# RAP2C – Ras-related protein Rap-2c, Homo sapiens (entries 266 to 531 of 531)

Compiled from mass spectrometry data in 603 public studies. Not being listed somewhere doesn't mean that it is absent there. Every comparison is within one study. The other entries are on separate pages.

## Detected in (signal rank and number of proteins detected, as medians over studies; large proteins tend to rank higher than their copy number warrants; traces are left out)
22Rv1 cells	no. 3800 of 5900 (2 studies, 2900 to 4700)
MM.1S cells	no. 3900 of 6100 (2 studies, 3100 to 4600)
HFFF-TERT fibroblasts	no. 3700 of 5700 (1 study)
lung endothelial cells	no. 4600 of 8500 (1 study)
brain endothelial cells	no. 4600 of 8500 (1 study)
EOL-1 cells	no. 3800 of 5900 (1 study)
medulloblastoma	no. 4500 of 8200 (1 study)
SK-N-BE(2) cells (Homo sapiens with Human alphaherpesvirus 3)	no. 3700 of 5600 (1 study)
UT-7 cells	no. 3800 of 5900 (1 study)
articular chondrocytes	no. 4300 of 7200 (1 study)
medulloblastoma tumor	no. 4600 of 8300 (1 study)
NCI-H2030 cells	no. 4100 of 6500 (2 studies, 3200 to 4900)
leukemic stem/progenitor cells	no. 4500 of 7800 (1 study)
proximal tubular epithelial cells	no. 4000 of 6400 (1 study)
Mono-Mac-6 cells	no. 3900 of 6000 (1 study)
SNU-C5 cells (Homo sapiens with Escherichia coli)	no. 4800 of 9100 (1 study)
NCI-H1975 cells	no. 4500 of 7900 (1 study)
iPS cells	no. 4300 of 7100 (2 studies, 2500 to 6000)
cultured cancer cells	no. 4700 of 8300 (1 study)
lung	no. 4800 of 8800 (3 studies, 2700 to 7300)
A549 cells (Homo sapiens with Human adenovirus C serotype 5)	no. 3900 of 5600 (1 study)
SNU-C5 cells	no. 4600 of 8000 (1 study)
colorectal tumor	no. 4700 of 8000 (2 studies, 3000 to 6300)
LS1034 cells	no. 4600 of 7900 (1 study)
ML-2 cells	no. 4000 of 5800 (1 study)
BT-474 cells	no. 4700 of 8000 (2 studies, 3800 to 5500)
thoracic aorta	no. 4300 of 6800 (1 study)
pancreatic tumor	no. 4600 of 7600 (1 study)
heart left ventricle	no. 4300 of 6800 (2 studies, 3100 to 5500)
glioblastoma cells	no. 4300 of 6800 (4 studies, 1800 to 5000)
urothelial cells (Homo sapiens with BK polyomavirus)	no. 4500 of 7500 (1 study)
BT-549 cells	no. 4400 of 7000 (1 study)
jejunal enteroids	no. 4300 of 6700 (1 study)
MEG-01 cells	no. 4500 of 7300 (2 studies, 4400 to 4700)
NCI-H660 cells	no. 5200 of 9500 (1 study)
OVCAR-8 cells	no. 4400 of 6600 (1 study)
ovarian tumor	no. 4600 of 7300 (3 studies, 3600 to 4800)
trophectoderm-like cells	no. 5000 of 8600 (1 study)
urothelial cells	no. 4700 of 7500 (1 study)
SKOV3-IP1 cells	no. 4300 of 6300 (1 study)
SNU-423 cells	no. 4400 of 6600 (1 study)
K029A cells	no. 4300 of 6300 (1 study)
1BR3-hTERT cells	no. 4700 of 7400 (1 study)
VCaP cells	no. 4600 of 7100 (1 study)
D283 Med cells	no. 5400 of 9600 (1 study)
LNCaP cells	no. 5200 of 8800 (1 study)
Hep3B2.1-7 cells	no. 4500 of 6600 (1 study)
pancreatic islets	no. 4600 of 6900 (1 study)
TT cells	no. 5000 of 8100 (1 study)
liver sinusoidal endothelial cells	no. 4700 of 6800 (1 study)
colon goblet cells	no. 4700 of 6800 (1 study)
Mast97 cells	no. 5400 of 8700 (1 study)
embryoid bodies	no. 4900 of 7200 (1 study)
lymphoma cell lines	no. 5500 of 9100 (1 study)
WM239A cells	no. 4900 of 7100 (1 study)
iPSC-derived neural cells	no. 5300 of 8300 (1 study)
mobilized peripheral blood CD34+ cells	no. 5400 of 8300 (1 study)
HT-1080 cells	no. 5300 of 8200 (3 studies, 2000 to 5600)
MAST109 cells	no. 5500 of 8700 (1 study)
renal proximal tubular epithelial cells	no. 5100 of 7500 (1 study)
placenta barrier model	no. 5000 of 7200 (1 study)
colon organoids	no. 5100 of 7400 (1 study)
KCNR cells	no. 5600 of 8700 (1 study)
renal proximal tubular epithelial cells (Homo sapiens with BK polyomavirus)	no. 5200 of 7500 (1 study)
prostate cancer cells	no. 6000 of 9600 (1 study)
HEK293 Flp-In cells	no. 5700 of 8400 (1 study)
LPS141 cells	no. 5600 of 8200 (1 study)
LS180 cells	no. 6900 of 11000 (1 study)

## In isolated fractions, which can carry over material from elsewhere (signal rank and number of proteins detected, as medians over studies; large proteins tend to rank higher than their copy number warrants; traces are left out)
A549 cells, late endosomes (Homo sapiens with Influenza A virus)	no. 180 of 7200 (1 study)
A549 cells, early endosomes (Homo sapiens with Influenza A virus)	no. 200 of 7400 (1 study)
NB-EBC1 cells, plasma membrane	no. 180 of 5000 (1 study)
Jurkat cells, SMA-resistant membranes	no. 110 of 1500 (1 study)
MT-2 cells, extracellular vesicles (Homo sapiens with human T-lymphotropic virus 1)	no. 120 of 570 (1 study)
SH-SY5Y cells, plasma membrane	no. 350 of 4600 (1 study)
SHEP21N cells, membranes	no. 300 of 3200 (1 study)
HEK293T cells, extracellular vesicles	no. 250 of 2100 (3 studies, 240 to 490)
SK-N-AS cells, plasma membrane	no. 380 of 4400 (1 study)
C91/PL cells, virions (Homo sapiens with Human T-lymphotropic virus 1)	no. 270 of 2100 (1 study)
regulatory T cells, extracellular vesicles	no. 180 of 840 (1 study)
K562 cells, SMA-resistant membranes	no. 170 of 710 (1 study)
MCF7 cells, membrane and organelle fraction	no. 270 of 1800 (1 study)
natural killer cells, extracellular vesicles	no. 170 of 700 (1 study)
HL-60 cells, SMA-resistant membranes	no. 250 of 1400 (1 study)
neuroblastoma xenograft, plasma membrane	no. 450 of 4300 (1 study)
LAPC-4 cells, extracellular vesicles	no. 530 of 5600 (1 study)
KG-1a cells, SMA-resistant membranes	no. 370 of 2700 (1 study)
MOLM-14 cells, extracellular vesicles	no. 380 of 2800 (1 study)
SK-N-BE(2)-C cells, plasma membrane	no. 510 of 4900 (1 study)
PANC-1 cells, extracellular vesicles	no. 380 of 2500 (1 study)
Kelly cells, plasma membrane	no. 450 of 3400 (1 study)
K562 cells, mitochondria insoluble fraction	no. 410 of 2700 (1 study)
CD4+ T cells, extracellular vesicles	no. 260 of 1000 (1 study)
cardiac progenitor cells, extracellular vesicles	no. 300 of 1300 (1 study)
ascites, extracellular vesicles	no. 450 of 2900 (1 study)
amniotic fluid, extracellular vesicles	no. 580 of 4100 (2 studies, 490 to 670)
Jurkat cells, extracellular vesicles	no. 560 of 3600 (1 study)
iPSC-derived astrocytes, extracellular vesicles	no. 570 of 3600 (1 study)
NBL-S cells, plasma membrane	no. 690 of 4800 (1 study)
NLF cells, plasma membrane	no. 660 of 4300 (1 study)
MCF10A cells, extracellular vesicles	no. 390 of 1500 (2 studies, 170 to 620)
iPSC-derived astrocytes, extracellular vesicles (Homo sapiens with JC polyomavirus)	no. 600 of 3600 (1 study)
lung adenocarcinoma cell lines, membranes	no. 480 of 2200 (1 study)
PLB-985 cells, extracellular vesicles (Homo sapiens with Aspergillus fumigatus)	no. 400 of 1500 (1 study)
PLB-985 cells, extracellular vesicles	no. 400 of 1400 (1 study)
NGP cells, plasma membrane	no. 780 of 5500 (1 study)
U2OS cells, mitochondrial membranes	no. 630 of 3600 (1 study)
substantia nigra, neuromelanin granules	no. 460 of 1800 (1 study)
urine, extracellular vesicles	no. 530 of 2300 (2 studies, 220 to 830)
brain microvascular endothelial cells, extracellular vesicles	no. 430 of 1500 (1 study)
trophectoderm stem cells, extracellular vesicles	no. 550 of 2300 (1 study)
NCCIT cells, membranes	no. 710 of 3400 (1 study)
HIPEC cells, extracellular vesicles	no. 650 of 2200 (1 study)
Expi293F cells, extracellular vesicles	no. 750 of 2900 (1 study)
HEK293 cells, mitochondria	no. 950 of 4200 (1 study)
fibroblasts, mitochondria-enriched membranes	no. 850 of 3100 (1 study)
HEK293T cells, mitochondria	no. 860 of 2900 (1 study)
IMR-5 cells, plasma membrane	no. 1300 of 4500 (1 study)
IMR-90 cells, insoluble fraction	no. 1700 of 7300 (1 study)
fibroblasts, organelles	no. 1900 of 6700 (1 study)
fibroblasts, organelles (Homo sapiens with Murine respirovirus)	no. 1900 of 6700 (1 study)

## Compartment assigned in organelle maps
plasma membrane (UniProt gives cytoplasm and recycling endosome membrane)	U2OS cells, Flp-In 293 cells, MRC-5 cells, HFFF2 cells, HCC827 cells, NCI-H322 cells, U251 cells, HEK293 cells, iNeurons, A549 cells

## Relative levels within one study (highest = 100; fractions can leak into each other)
LCC2 cells 100, BT-549 cells 65, MCF7 cells 64, HCC70 cells 49, down to SK-BR-3 cells 28
MCF7 cells 100, BT-20 cells 63, HCC1419 cells 58, HCC38 cells 39, down to SUM149PT cells 33
MDA-MB-453 cells 100, BT-549 cells 72, MDA-MB-468 cells 59, SUM185PE cells 57, down to HCC1599 cells 25
foreskin fibroblasts 100, induced pluripotent stem cells 45, embryoid bodies 45
RKO cells 100, HT-29 cells 64, induced pluripotent stem cells 52
embryoid bodies 100, foreskin fibroblasts 60, embryonic stem cells 49
TALL-104 cells 100, COG-LL-356h cells 78, CCRF-SB cells 77, COG-LL-355h cells 76, down to SEM cells 14
MCF7 cells extracellular vesicles 100, MDA-MB-453 cells extracellular vesicles 97, ZR-75 cells extracellular vesicles 25, MDA-MB-231 cells extracellular vesicles 17
SU.86.86 cells 100, KYSE-270 cells 99, TT cells 44, COR-L24 cells 18
fractions of trophectoderm stem cells: extracellular vesicles 100
adipocytes 100, white adipose tissue 24, stromal vascular fraction 15
SNU-387 cells 100, Hep3B cells 75, SNU-182 cells 72, HepG2 cells 70, down to PLC/PRF/5 cells 31
MCF7 cells 100, NCI-H1975 cells 61, NCI-H2030 cells 47, K562 cells 44, down to SK-MEL-147 cells 14
AsPC-1 cells 100, Panc 10.05 cells 80, MIA PaCa-2 cells 15, PANC-1 cells 14, down to SW1990 cells 3
SNU-387 cells 100, Hep3B cells 76, SNU-182 cells 73, HepG2 cells 71, down to PLC/PRF/5 cells 31
fractions of neural stem cells: nucleus 100, cytosol 51, whole 47

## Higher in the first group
human 1BR3-hTERT immortalized fibroblasts; 6 Gy irradiation (48 h) vs untreated, in PBRM1 knockout cells: 1.4-fold (n=2)
human A375 melanoma cells; gemcitabine (20 nM, 24 h) vs untreated: 1.7-fold (n=3)
human A375 melanoma cells; CR-1-31-B (10 nM, 36 h) vs DMSO: 1.5-fold (n=4)
human A549 lung carcinoma cells; cisplatin vs dimethylformamide vehicle: 1.8-fold (n=5)
human cultured cell line; CHIP knockout vs wild type, both with DMSO: 1.5-fold (n=3)
human neural stem cells differentiated in culture for 14 days vs human neural stem cells in culture; 14 days of differentiation (PBS) vs undifferentiated: 1.8-fold (n=3)
embryoid bodies differentiated from human HS980 embryonic stem cells vs human HS980 embryonic stem cells; embryoid body differentiation vs undifferentiated stem cells: 2-fold (n=3)
frontal cortex tissue homogenates from human donors; Alzheimer's disease (Braak 4-6) vs non-demented controls (Braak 0-3): 1.7-fold (n=30)
human HEK293 cells; MRPS27 knockout vs wild type: 1.8-fold (n=4)
human HEK293T cells; MG132 vs DMSO in complete medium: 1.8-fold (n=4)
human HEK293T cells; MG132 vs DMSO in cysteine-free medium: 2.5-fold (n=4)
lysosomes purified from human HEK293T cells; LYSET knockout vs wild type: 4.5-fold (n=3)
CD34-positive hematopoietic stem cells from mobilized peripheral blood of healthy donors, expanded in vitro; 14 days on 2D polystyrene vs day 0: 1.6-fold (n=4)
CD34-positive hematopoietic stem cells from mobilized peripheral blood of healthy donors, expanded in vitro; 14 days on 3D PDMS scaffolds vs day 0: 1.6-fold (n=4)
human induced pluripotent stem cells undergoing hepatogenic differentiation; day 12 of hepatogenic differentiation vs day 0 undifferentiated: 4.5-fold (n=4)
human induced pluripotent stem cells undergoing hepatogenic differentiation; day 12 of HC3X differentiation vs day 0 undifferentiated: 4.2-fold (n=4)
human induced pluripotent stem cells undergoing hepatogenic differentiation; day 20 of HC3X differentiation vs day 0 undifferentiated: 3.3-fold (n=4)
induced hepatocytes differentiated from human iPSCs in culture vs human induced pluripotent stem cells; induced hepatocytes vs iPSCs, both control: 2.2-fold (n=5)
human hiPSC-derived Ngn2-induced neurons vs human hiPSCs; Ngn2-induced neurons (18 days) vs hiPSCs: 6.6-fold (n=2)
H9 human embryonic stem cells differentiating into induced neurons by NGN2 induction; day 4 vs day 0 of neuronal differentiation: 1.4-fold (n=2)
H9 human embryonic stem cells differentiating into induced neurons by NGN2 induction; day 10 vs day 0 of neuronal differentiation: 1.3-fold (n=2)
H9 human embryonic stem cells differentiating into induced neurons by NGN2 induction; day 12 vs day 0 of neuronal differentiation: 1.4-fold (n=2)
day-12 induced neurons derived from human H9 embryonic stem cells; ATG12 knockout vs wild type: 1.5-fold (n=3)
human iPSC-derived cells carrying doxycycline-inducible NGN2, cultured feeder-free; day 7 of neuronal induction vs undifferentiated iPSCs: 1.5-fold (n=3)
human iPSC-derived cells carrying doxycycline-inducible NGN2, cultured feeder-free; day 14 of neuronal induction vs undifferentiated iPSCs: 2.2-fold (n=3)
infrarenal abdominal aorta tissue from human adults; aneurysm tissue without thrombus vs control aorta: 2.2-fold (n=5)
human induced pluripotent stem cells differentiated into keratinocytes in culture; day 17 of differentiation vs day 0: 2.9-fold (n=5)
human KOLF2.1J iPSCs differentiated into neurons in culture; day 7 of neuronal differentiation vs undifferentiated iPSCs: 1.8-fold (n=5)
human KOLF2.1J iPSCs differentiated into neurons in culture; day 10 of neuronal differentiation vs undifferentiated iPSCs: 2.3-fold (n=5)
human KOLF2.1J iPSCs differentiated into neurons in culture; day 14 of neuronal differentiation vs undifferentiated iPSCs: 3.1-fold (n=5)
human KOLF2.1J iPSCs differentiated into neurons in culture; day 21 of neuronal differentiation vs undifferentiated iPSCs: 3.8-fold (n=5)
human KOLF2.1J iPSCs differentiated into neurons in culture; day 28 of neuronal differentiation vs undifferentiated iPSCs: 4.2-fold (n=5)
human NGN3-inducible iPSC-derived neurons (NGN3m line) differentiated in culture; day 5 vs day 0 of doxycycline-induced NGN3 differentiation: 1.8-fold (n=3)
human NGN3-inducible iPSC-derived neurons (NGN3m line) differentiated in culture; day 5 vs day 3 of doxycycline-induced NGN3 differentiation: 2-fold (n=3)
human Ff-I01 iPSCs differentiated into hepatocyte-like cells in 2D culture; day 7 of differentiation vs day 0 iPSCs: 1.6-fold (n=3)
human Ff-I01 iPSCs differentiated into hepatocyte-like cells in 2D culture; day 9 of differentiation vs day 0 iPSCs: 1.7-fold (n=3)
human Ff-I01 iPSCs differentiated into hepatocyte-like cells in 2D culture; day 11 of differentiation vs day 0 iPSCs: 1.5-fold (n=3)
human Ff-I01 iPSCs differentiated into hepatocyte-like cells in 2D culture; day 13 of differentiation vs day 0 iPSCs: 1.9-fold (n=3)
human Ff-I01 iPSCs differentiated into hepatocyte-like cells in 2D culture; day 17 of differentiation vs day 0 iPSCs: 2.4-fold (n=2)
lysosomes isolated by Lyso-IP from human K562 CRISPRi cells (total lysosomal extract); MYLIP knockdown vs non-targeting control: 1.4-fold (n=3)
fresh-frozen tumour tissue from patients with liver or bile duct cancers; hepatocellular carcinoma vs intrahepatic cholangiocarcinoma on normal liver: 2.9-fold (n=6)
human LUHMES cells differentiated towards neurons in culture; day 15 of differentiation vs day 0, wild type: 3.1-fold (n=3)
human LX2 hepatic stellate cells; A-83-01 vs no inhibitor, both with TGFb: 1.5-fold (n=3)
cytosolic fraction of human MB135 myoblasts with inducible PABPN1 Ala16; doxycycline-induced expanded PABPN1 (Ala16) vs vehicle: 1.7-fold (n=3)
human MCF-7 breast cancer cells FACS-sorted from 3D spheroids; co-culture with neural progenitor cells vs spheroids alone: 1.7-fold (n=4)
human MCF7 breast cancer cells; long-term estrogen-deprived (LTED) vs parental, both serum-starved and unstimulated: 2.6-fold (n=3)
human MCF7 breast cancer cells; long-term estrogen-deprived (LTED) cells in their own estrogen-free medium vs parental cells in normal medium: 1.9-fold (n=3)
human MCF7 breast cancer cells; long-term estrogen deprivation vs parental regular medium: 1.9-fold (n=3)
human MM1.S multiple myeloma cells; dexamethasone plus spironolactone 10 µM vs solvent control: 1.7-fold (n=4)
in vitro polarized macrophages derived from blood monocytes of healthy donors; M1 polarization (LPS + IFN-gamma) vs M2 polarization (IL-4 + IL-13): 1.9-fold (n=3)
human PaTu-8902 pancreatic cancer cells; 500 nM brequinar (7 days) vs DMSO: 1.3-fold (n=3)
human RC-K8 lymphoma cell clones; ZNF217 knockout vs wild type: 1.6-fold (n=4)
human ReNcell neural stem cells differentiated into neurons; day 8 vs day 0 of neuronal induction, 2D culture: 1.9-fold (n=2)
human ReNcell neural stem cells differentiated into neurons; day 18 vs day 0 of neuronal induction, 2D culture: 1.9-fold (n=2)
human ReNcell neural stem cells differentiated into neurons; day 8 vs day 0 of neuronal induction, 3D culture: 1.8-fold (n=2)
human ReNcell neural stem cells differentiated into neurons; day 18 vs day 0 of neuronal induction, 3D culture: 2-fold (n=2)
in vitro differentiated human SGBS adipocytes; 10 µM TBBPA vs DMSO (8 days): 1.5-fold (n=4)
human SH-SY5Y neuroblastoma cells; differentiated vs undifferentiated, wild type: 2.2-fold (n=3)
human SH-SY5Y neuroblastoma cells; retinoic acid in 10% FBS for 6 days vs undifferentiated: 2.5-fold (n=3)
human SH-SY5Y neuroblastoma cells; retinoic acid in 3% FBS for 6 days vs undifferentiated: 2.7-fold (n=3)
PMA-differentiated human THP-1 macrophages vs human THP-1 cells; PMA-differentiated M0 macrophages vs undifferentiated THP-1 monocytes: 2-fold (n=3)
human naive pluripotent stem cells differentiated in 2D culture toward trophectoderm; 2% DMSO vs N2B27 medium without DMSO: 1.6-fold
human U937 promonocytic cells; DON plus prostratin vs untreated: 1.6-fold (n=3)
human WERI-RB1 retinoblastoma cells; etoposide-resistant WERI-ETOR vs parental WERI-RB1: 3.4-fold (n=5)

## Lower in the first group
primary B cells isolated from human peripheral blood and cultured; EBV infection (2 days) vs uninfected: 1.8-fold (n=3)
primary B cells isolated from human peripheral blood and cultured; EBV infection (4 days) vs uninfected: 2.3-fold (n=3)
primary B cells isolated from human peripheral blood and cultured; EBV infection (7 days) vs uninfected: 2.3-fold (n=3)
primary B cells isolated from human peripheral blood and cultured; EBV infection (14 days) vs uninfected: 2.3-fold (n=3)
primary B cells isolated from human peripheral blood and cultured; EBV infection (28 days) vs uninfected: 2.5-fold (n=3)
human neocortex-derived neuroepithelial stem cell cultures; 120 days of differentiation vs undifferentiated stem cells: 1.6-fold (n=2)
adipocytes differentiated in culture from stromal vascular fraction cells of human subcutaneous adipose tissue; rosiglitazone vs solvent control: 1.5-fold (n=7)
human HEK293T cells; NDUFA8 knockout vs wild type: 2.1-fold (n=3)
human HEK293T cells; NDUFS2 knockout vs wild type: 1.8-fold (n=3)
human HEK293T cells; TIMMDC1 knockout vs wild type: 1.5-fold (n=3)
human HEK293T cells; ATP5PD knockout vs wild type: 1.7-fold (n=3)
human HEK293T cells; MARCHF6 knockout vs non-targeting control: 1.5-fold (n=3)
human HT-29 colorectal adenocarcinoma cells; 25 µM mitragynine (24 h) vs DMSO vehicle: 2.1-fold (n=5)
human iPSC-derived cardiomyocytes; day 60 vs day 5 of maturation, cTnC D65A mutant: 5.3-fold (n=3)
lysosomes isolated by Lyso-IP from human K562 CRISPRi cells (total lysosomal extract); ATP6V1E1 knockdown vs non-targeting control: 1.3-fold (n=3)
human KGN granulosa tumor cells; PUM2 siRNA vs non-targeting siRNA: 1.7-fold (n=3)
early-stage non-small cell lung cancer tumours; large cell neuroendocrine carcinoma vs adenocarcinoma: 1.3-fold (n=10)
chromatin-enriched fraction of human H9 naive pluripotent stem cells; DNMT3L knockout vs wild type: 1.7-fold (n=3)
pancreatic cells differentiated in vitro from human embryonic stem cell line HUES8; day 59 duct-like organoids vs day 13 pancreatic progenitors: 1.3-fold (n=3)
single human PC3 prostate cancer cells; cisplatin-induced drug-resistant cells vs parental: 1.8-fold (n=72)

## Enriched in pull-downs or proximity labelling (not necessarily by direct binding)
anti-FLAG pull-downs from human cells expressing FLAG-tagged constructs; RP11-433J24.5 microprotein pull-down vs FLAG control: quantified only in RP11-433J24.5 bait (n=3)
streptavidin pull-downs from sucrose-gradient fractions of human cells expressing MyrPalm-BirA* vs streptavidin pull-downs from sucrose-gradient fractions of human cells expressing BirA*; MyrPalm-BirA* with biotin vs non-targeted BirA*: quantified only in MyrPalm plus biotin (n=2)
streptavidin pull-downs of biotinylated proteins from human cells with doxycycline-inducible TurboID fusions; RAF1 catalytic domain-TurboID vs GFP-TurboID, both in full medium: 2.7-fold (n=3)
NeutrAvidin pull-downs of clicked lipid-probe-labelled proteins from human HEK293T cells; YnPal probe vs palmitic acid control: quantified only in YnPal wild type (n=2)
acyl-biotin exchange pull-downs from human HEK293T cells; with hydroxylamine vs without hydroxylamine: quantified only in with hydroxylamine (n=2)
click chemistry streptavidin pull-downs (hydroxylamine eluted) from human HEK293T cells; alk-16 labelling vs DMSO, both hydroxylamine eluted: quantified only in alk-16 (n=3)
anti-FLAG pull-downs from human Huh7 cells expressing FLAG-tagged dengue virus envelope protein; wild-type envelope pull-down vs control pull-down: 11-fold (n=3)
RNA-binding protein pull-downs from human Jurkat T cells co-incubated with EVs from RBE cells; EV RNA-tagged pull-down vs control, 5 h co-incubation: quantified only in EV RNA 5 h (n=3)
farnesyl-azide pull-downs from human NCI-H1975 lung cancer cells; farnesyl-azide labeled pull-down vs unlabeled control: 2.1-fold (n=3)

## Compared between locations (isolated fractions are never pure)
Homo sapiens; primary adipocytes vs stromal vascular fraction: 5.6-fold higher (n=7)
extracellular vesicles isolated by density gradient from postmortem brain tissue of individuals with Alzheimer's disease; density fraction 7 (mitochondria-enriched EVs) vs fraction 4 (endo-lysosomal-enriched EVs): 2.7-fold lower (n=8)
Homo sapiens cardiac progenitor cells extracellular vesicles; P1 subpopulation vs unfractionated bulk sEVs: 2.1-fold higher (n=4)
Homo sapiens cardiac progenitor cells extracellular vesicles; P2 subpopulation vs unfractionated bulk sEVs: 2.7-fold higher (n=4)
small extracellular vesicles from human cardiac progenitor cell cultures, SEC-separated; P3 vs P2 subpopulation: 2.3-fold lower (n=4)
Homo sapiens CD4+ T cells; membrane/organelle fraction vs cytosol, resting cells: 2.7-fold higher (n=3)
Homo sapiens cultured cells; nucleus vs cytoplasm in mock-infected cells: 4.7-fold higher (n=4)
Homo sapiens; cultured fibroblasts vs cultured keratinocytes: 2.7-fold lower (n=5)
conditioned medium of human DiFi colorectal cancer cells; exomeres vs extracellular vesicle pellet, 2D culture: quantified only in EV pellet 2D (n=3)
conditioned medium of human DiFi colorectal cancer cells; supermeres vs extracellular vesicle pellet, 2D culture: quantified only in EV pellet 2D (n=3)
conditioned medium of human DiFi colorectal cancer cells grown in a 3D hollow-fiber bioreactor; non-vesicular fraction vs small EVs: quantified only in Small EVs (n=4)
Homo sapiens; fibroblasts vs iPSCs: 2.1-fold higher (n=3)
Homo sapiens foreskin fibroblasts; nuclear vs cytoplasmic fraction, mock-infected: 2.1-fold higher (n=3)
Homo sapiens; HCT116 vs HCT15 cells, both with BSA vehicle: 1.6-fold higher (n=6)
Homo sapiens HEK293F cells; nuclear fraction vs cytoplasmic fraction: 4.1-fold higher (n=4)
human HEK293T cells expressing cleavable epitope-tagged SEC61b; microsomes vs cell lysate: 1.7-fold higher (n=3)
Homo sapiens; hepatic stellate cells vs hepatocytes: 4.1-fold lower (n=3)
extracellular vesicles from conditioned medium of human Jurkat cells; 30,000 g pellet vs 10,000 g pellet: 1.6-fold higher (n=3)
extracellular vesicles from conditioned medium of human Jurkat cells; 100,000 g pellet vs 10,000 g pellet: 2.7-fold higher (n=3)
Homo sapiens; liver sinusoidal endothelial cells vs hepatocytes: 4.3-fold lower (n=3)
Homo sapiens; low-density vs normal-density neutrophils, both from G-CSF-treated donors: 1.6-fold lower (n=6)
Homo sapiens extracellular vesicles; MDA-MB-231 exosomes vs MCF7 exosomes: 6-fold lower (n=4)
human neural stem cells; nucleus vs whole cell input: 2-fold higher (n=4)
human neural stem cells; nucleus vs cytosol: 1.8-fold higher (n=4)
Homo sapiens; RKO cells vs iPSCs: 1.9-fold higher (n=3)
human SW480 colorectal cancer cells; small extracellular vesicles vs cell lysate: quantified only in SW480 sEV (n=3)
human SW480 colorectal cancer cells; large extracellular vesicles vs cell lysate: quantified only in SW480 lEV (n=3)
human SW620 colorectal cancer cells; small extracellular vesicles vs cell lysate: quantified only in SW620 sEV (n=3)
human SW620 colorectal cancer cells; large extracellular vesicles vs cell lysate: quantified only in SW620 lEV (n=3)
human SW620 colorectal cancer cells; small membrane-bound remnants vs cell lysate: quantified only in SW620 sMB-R (n=3)
Homo sapiens extracellular vesicles; ZR-75 exosomes vs MCF7 exosomes: 4.2-fold lower (n=4)

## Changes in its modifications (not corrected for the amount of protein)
Y166 phosphorylation (Q9Y3L5): human skin-derived mast cells cultured from skin; SCF (8 min) vs untreated: quantified only in SCF 8 min (n=3)
Y166 phosphorylation (Q9Y3L5): human skin-derived mast cells cultured from skin; SCF (30 min) vs untreated: quantified only in SCF 30 min (n=3)
Y166 phosphorylation (Q9Y3L5): human skin-derived mast cells cultured from foreskin tissue; SCF (8 min) vs untreated: quantified only in SCF 8 min (n=3)
Y166 phosphorylation (Q9Y3L5): human skin-derived mast cells cultured from foreskin tissue; SCF (30 min) vs untreated: quantified only in SCF 30 min (n=3)
Y166 phosphotyrosine (Q9Y3L5): orthotopic xenograft tumours of human HPAF-II pancreatic cancer cells in NSG mice; ETC-159 (56 h) vs vehicle: 1.6-fold lower (n=5)